== rnj2 (Ribonuclease J 2), Staphylococcus aureus [Q2FZ19] ==

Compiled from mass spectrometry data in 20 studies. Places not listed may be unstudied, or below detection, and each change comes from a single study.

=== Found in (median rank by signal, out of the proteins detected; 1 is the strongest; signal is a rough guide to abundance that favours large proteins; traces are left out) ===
• cultured cells [no. 220 of 1400 (19 studies, middle half 170 to 280)]

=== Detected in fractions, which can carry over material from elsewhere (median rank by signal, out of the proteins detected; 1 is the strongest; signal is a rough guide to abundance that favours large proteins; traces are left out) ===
• cultured cells, cell surface [no. 61 of 560 (1 study)]
• cultured cells, culture medium [no. 230 of 1400 (1 study)]

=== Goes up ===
• 6 µM L15 (5 h) vs DMSO, in Staphylococcus aureus USA300 Lac (JE2) cells: 1.5x (n=4)

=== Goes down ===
• 16 h vs 3 h of growth, in secreted proteins from Staphylococcus aureus USA300 LAC cultures grown in TSB: 2x (n=4)